ITIH5 – Inter-alpha-trypsin inhibitor heavy chain 5 in Macaca mulatta [I0FVB3]

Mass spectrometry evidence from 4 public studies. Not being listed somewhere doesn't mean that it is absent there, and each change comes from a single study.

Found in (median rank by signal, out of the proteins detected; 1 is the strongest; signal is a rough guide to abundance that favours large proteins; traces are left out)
  cerebrospinal fluid  no. 79 of 750 (1 study)
  lung  no. 770 of 6200 (1 study)
  femoral artery  no. 950 of 3500 (1 study)
  femoral vein  no. 1200 of 3300 (1 study)
  cecum  no. 2000 of 6500 (1 study)
  uterus  no. 1800 of 4800 (1 study)
  fallopian tube  no. 2100 of 6400 (1 study)
  pituitary gland  no. 2200 of 7200 (1 study)
  facial skin  no. 1700 of 3400 (1 study)
  ileocecum  no. 2300 of 5300 (1 study)
  stomach  no. 3200 of 6600 (1 study)
  thyroid gland  no. 3000 of 5000 (1 study)
  skin of back  no. 3200 of 5300 (1 study)
  frontal pole  no. 3600 of 6000 (1 study)
  duodenum  no. 3700 of 5900 (1 study)
  adrenal gland  no. 4600 of 7100 (1 study)

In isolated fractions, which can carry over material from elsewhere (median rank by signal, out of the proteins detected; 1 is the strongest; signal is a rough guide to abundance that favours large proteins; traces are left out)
  amniotic fluid, depleted of abundant proteins  no. 110 of 1300 (1 study)

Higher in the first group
  gestation day 110 vs day 85 [albumin-depleted amniotic fluid from pregnant rhesus macaques]: 1.6× (n=7)
  gestation day 135 vs day 85 [albumin-depleted amniotic fluid from pregnant rhesus macaques]: 2.2× (n=7)

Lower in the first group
  rejection ongoing vs surviving non-rejected graft [aqueous humor of rhesus macaques with porcine corneal xenografts]: 2.9× (n=5)